# PDXK – Pyridoxal kinase, Canis lupus [J9P5E0]

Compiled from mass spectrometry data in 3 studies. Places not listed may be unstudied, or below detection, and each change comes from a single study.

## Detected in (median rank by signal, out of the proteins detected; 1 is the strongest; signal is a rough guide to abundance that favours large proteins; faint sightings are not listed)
- endothelial colony-forming cells [#1700 of 7200 (1 study)]
- mammary tumor [#1200 of 2000 (1 study)]

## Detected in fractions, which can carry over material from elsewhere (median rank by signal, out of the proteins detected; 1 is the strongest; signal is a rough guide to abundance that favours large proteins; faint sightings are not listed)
- duodenum, mucus [#960 of 3300 (1 study)]